Escherichia coli hypB, Hydrogenase maturation factor HypB

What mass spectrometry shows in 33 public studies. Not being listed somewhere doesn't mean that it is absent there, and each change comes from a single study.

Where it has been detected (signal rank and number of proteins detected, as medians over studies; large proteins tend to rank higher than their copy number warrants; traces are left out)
- cultured cells (Escherichia coli with Eggerthella lenta) [#660 of 1300 (1 study)]
- biofilm [#900 of 2400 (1 study)]
- cultured cells [#890 of 2000 (28 studies, middle half 680 to 1100)]
- cultured cells (Escherichia coli with Escherichia phage hildybeyeler) [#1200 of 2400 (1 study)]
- cultured cells (Escherichia coli with Escherichia virus T7) [#1800 of 2700 (1 study)]

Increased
- early stationary phase vs exponential phase [Escherichia coli K-12 DH5α cells grown in M9LB medium]: 3.7-fold (n=3)
- nitroxoline-resistant mutant M10 vs wild type [Escherichia coli ATCC 25922 grown to early stationary phase in Mueller-Hinton broth]: 1.6-fold (n=4)
- tusA deletion vs wild type [Escherichia coli BW25113 cells grown anaerobically in LB with nitrate]: 1.8-fold (n=3)
- tolC ybjP double deletion vs wild type, exponential phase [Escherichia coli BW25113 cells grown in Mueller Hinton broth, exponential phase]: 1.6-fold (n=3)

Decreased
- CP4-57 prophage deletion vs wild type, both with pMW118 vector [Escherichia coli BW25113 cultures carrying the pMW118 vector]: 2.2-fold (n=3)
- CP4-57 prophage deletion vs wild type, mid-log in LB [Escherichia coli MG1655 cultures]: 1.6-fold (n=3)
- human serum vs RPMI medium, 2 h [Escherichia coli clinical strain MS14384 cells]: 1.7-fold (n=6)
- fur deletion vs wild type, anaerobic growth [uropathogenic Escherichia coli CFT073 cells grown in MOPS glucose minimal medium]: 5.6-fold (n=3)
- aerobic vs anaerobic growth, wild type [uropathogenic Escherichia coli CFT073 cells grown in MOPS glucose minimal medium]: 11-fold (n=3)
- fur deletion vs wild type, anaerobic growth [Escherichia coli K-12 MG1655 cells grown in MOPS glucose minimal medium]: 9.8-fold (n=3)
- fur deletion vs wild type, aerobic growth [Escherichia coli K-12 MG1655 cells grown in MOPS glucose minimal medium]: 21-fold (n=3)
- aerobic vs anaerobic growth, wild type [Escherichia coli K-12 MG1655 cells grown in MOPS glucose minimal medium]: 13-fold (n=3)
- recA deletion vs wild type, both treated with ciprofloxacin [Escherichia coli ATCC 25922 cultures in LB medium]: 1.6-fold (n=6)
- 2,2'-dipyridyl (iron chelation) vs no chelator, in tusA deletion [Escherichia coli BW25113 cells grown anaerobically in LB with nitrate]: 6.3-fold (n=3)
- Resc4 expression vs natural metC expression [soluble fraction of E. coli delta metC cells grown in minimal medium to stationary phase]: quantified only in metC soluble (n=3)